# Staphylococcus aureus DUF47 domain-containing protein (SAUSA300_0649)

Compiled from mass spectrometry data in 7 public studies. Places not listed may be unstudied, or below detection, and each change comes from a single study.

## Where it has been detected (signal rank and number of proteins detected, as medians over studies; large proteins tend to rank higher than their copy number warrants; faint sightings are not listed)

cultured cells | no. 440 of 1400 (7 studies, 220 to 500)

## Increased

growth in milk vs growth on bovine serum, in Staphylococcus aureus JE2 (MRSA) cultures grown on agar: 1.9x (n=5)

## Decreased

6 µM L15 (5 h) vs DMSO, in Staphylococcus aureus USA300 Lac (JE2) cells: 1.5x (n=4)
6 h vs 3 h of growth, in secreted proteins from Staphylococcus aureus USA300 LAC cultures grown in TSB: 2.9x (n=4)
growth on bovine serum vs growth on BHI, in Staphylococcus aureus JE2 (MRSA) cultures grown on agar: 2x (n=5)